== ttyh3b Protein tweety homolog 3 in Danio rerio ==

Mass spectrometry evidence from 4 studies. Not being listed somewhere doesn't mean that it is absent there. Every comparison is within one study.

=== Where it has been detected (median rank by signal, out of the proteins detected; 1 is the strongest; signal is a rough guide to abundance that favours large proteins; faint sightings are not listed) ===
retina — #100 of 1300 (1 study)
brain — #180 of 800 (1 study)
embryo — #4300 of 7700 (1 study)
larva — #4000 of 6000 (1 study)